== Rattus norvegicus Pde5a cGMP-specific 3',5'-cyclic phosphodiesterase ==

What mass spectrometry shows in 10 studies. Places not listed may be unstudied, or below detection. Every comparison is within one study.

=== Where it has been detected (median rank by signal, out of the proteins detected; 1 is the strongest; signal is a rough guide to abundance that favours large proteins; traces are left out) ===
• left atrium; #710 of 5600 (1 study)
• lung; #850 of 5100 (3 studies, 780 to 970)
• blood; #490 of 1400 (1 study)
• cerebellar white matter; #1100 of 4900 (1 study)
• cerebellum molecular layer; #1300 of 5100 (1 study)
• right atrium; #1400 of 5700 (1 study)
• right ventricle; #1600 of 5300 (1 study)
• heart primordium; #2100 of 7200 (1 study)
• spleen; #1300 of 2600 (1 study)
• primitive heart tube; #2300 of 7100 (1 study)
• left ventricle; #2800 of 5400 (1 study)
• neurointermediate lobe of pituitary; #4000 of 7300 (2 studies, 3300 to 4600)

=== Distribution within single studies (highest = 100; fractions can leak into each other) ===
• lung 100, spleen 36
• lung 100, kidney 10

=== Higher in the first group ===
• cryoapplication spinal cord injury site vs intact (15 h), in spinal cord of adult Sprague-Dawley rats: 2.4-fold (n=2)

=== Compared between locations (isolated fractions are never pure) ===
• kidney vs lung, in Rattus norvegicus: 110-fold lower (n=8, technical repeats)
• left atrium vs left ventricle, in heart tissue of rats: 7.9-fold higher (n=3)
• lung vs kidney, in Rattus norvegicus: 9-fold higher (n=4)